== Gpr180, Integral membrane protein GPR180 in Mus musculus [Q8BPS4] ==

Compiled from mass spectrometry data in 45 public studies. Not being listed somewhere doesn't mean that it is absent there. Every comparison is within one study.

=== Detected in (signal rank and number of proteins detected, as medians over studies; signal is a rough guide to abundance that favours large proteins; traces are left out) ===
* cardiomyocytes	no. 560 of 910 (1 study)
* cardiac outflow tract	no. 2800 of 6200 (1 study)
* cortical astrocytes	no. 3100 of 6500 (1 study)
* pancreas	no. 3500 of 7400 (2 studies, 3400 to 3600)
* sublingual gland	no. 2600 of 3900 (1 study)
* retina	no. 3600 of 7300 (3 studies, 3300 to 5100)
* calvarial osteoblasts	no. 3100 of 4800 (1 study)
* embryonic fibroblasts	no. 4000 of 7500 (6 studies, 2700 to 4800)
* pancreatic islets	no. 4400 of 8500 (2 studies, 3000 to 5700)
* N9 microglia	no. 3900 of 6300 (1 study)
* kidney	no. 4100 of 6600 (2 studies, 3200 to 5100)
* liver	no. 4300 of 6800 (10 studies, middle half 3900 to 4700)
* testis	no. 4900 of 8400 (1 study)
* visceral adipose tissue	no. 5000 of 8700 (1 study)
* subcutaneous adipose tissue	no. 5100 of 8700 (1 study)
* cultured microglia	no. 4700 of 7000 (1 study)
* intestinal epithelial cells	no. 4800 of 7300 (1 study)
* thoracic aorta	no. 5100 of 7900 (1 study)
* fibroblasts	no. 5100 of 7900 (1 study)
* stomach	no. 5000 of 7700 (1 study)
* microglia	no. 5500 of 8300 (2 studies, 4600 to 6300)
* MIN6 cells	no. 5700 of 8300 (1 study)
* colon	no. 6100 of 8800 (1 study)

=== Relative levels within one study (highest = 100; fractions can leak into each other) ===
* liver 100, kidney 56, brain 46

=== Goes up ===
* primary CD4+ T cells from mice transduced with an empty vector; CD3/CD28 activation for 24 h vs non-stimulated, empty vector: 1.6-fold (n=4)
* primary CD4+ T cells from mice transduced with an empty vector; CD3/CD28 activation for 48 h vs non-stimulated, empty vector: 2-fold (n=4)
* mouse embryonic fibroblasts and early iPSC colonies during reprogramming with Yamanaka factors; CYLD-deficient vs wild-type, day 3 of reprogramming: 2.2-fold (n=3)
* mouse embryonic fibroblasts and early iPSC colonies during reprogramming with Yamanaka factors; CYLD-deficient vs wild-type, day 4 of reprogramming: 1.6-fold (n=3)
* liver of C57BL/6J mice; 4 weeks vs 1 week of age: 2.5-fold (n=10)

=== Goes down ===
* splenic follicular B cells from mice, sorted and activated in culture with anti-IgM and IL-4 for 24 h; Myc knockout vs control: 2.3-fold (n=3)
* B cells purified from lymph nodes of adult C57BL/6 mice; anti-IgM + anti-CD40 (40 h) vs naive: 1.8-fold (n=3)
* B cells purified from lymph nodes of adult C57BL/6 mice; anti-IgM + anti-CD40 + IL-4 (40 h) vs naive: 2.1-fold (n=3)
* brain of C57BL/6J mice; 4 weeks vs 1 week of age: 1.6-fold (n=9)
* decellularized extracellular matrix of colon from mice; DSS colitis day 10 vs healthy: 2.6-fold (n=5)
* liver of mice; liver-specific Lonp1 knockout vs wild type: 2.6-fold (n=3)
* back skin of adult mice; imiquimod with vehicle gel vs vehicle gel only: 1.8-fold (n=6)
* sorted male germ cells from mouse testis; zygotene vs leptotene spermatocytes: quantified only in Leptotene (n=3)

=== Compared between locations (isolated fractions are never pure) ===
* Mus musculus; liver vs brain: 2.2-fold higher (n=2)